**Chlamydomonas reinhardtii CHLRE_06g273600v5, Uncharacterized protein**

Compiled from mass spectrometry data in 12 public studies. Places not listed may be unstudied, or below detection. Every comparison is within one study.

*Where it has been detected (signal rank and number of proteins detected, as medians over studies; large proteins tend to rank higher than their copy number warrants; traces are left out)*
cultured cells [rank 660 of 2700 (10 studies, middle half 370 to 820)]

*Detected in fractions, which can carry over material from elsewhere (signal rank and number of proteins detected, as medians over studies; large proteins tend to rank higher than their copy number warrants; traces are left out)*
culture medium [rank 110 of 450 (1 study)]
cultured cells, thylakoids [rank 400 of 2200 (1 study)]